rplD, 50S ribosomal protein L4, Vibrio parahaemolyticus

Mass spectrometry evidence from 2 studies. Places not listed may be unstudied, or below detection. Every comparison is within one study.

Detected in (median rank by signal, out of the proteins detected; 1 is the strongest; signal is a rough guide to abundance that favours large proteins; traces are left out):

- cultured cells	#59 of 2200 (1 study)
- biofilm	#51 of 1600 (1 study)

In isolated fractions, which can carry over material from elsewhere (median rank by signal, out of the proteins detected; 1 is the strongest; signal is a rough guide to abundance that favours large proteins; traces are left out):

- cultured cells, culture medium	#330 of 1200 (1 study)